## RNASEK (Chromosome 17 open reading frame 49), Equus caballus

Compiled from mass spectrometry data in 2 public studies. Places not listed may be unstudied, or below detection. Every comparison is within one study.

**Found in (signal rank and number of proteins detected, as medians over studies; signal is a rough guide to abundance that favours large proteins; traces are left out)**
- superficial digital flexor tendon — #1600 of 4600 (1 study)
- common digital extensor tendon — #1500 of 3800 (1 study)
- deep digital flexor tendon — #1600 of 3900 (1 study)
- myofibroblasts — #2200 of 3200 (1 study)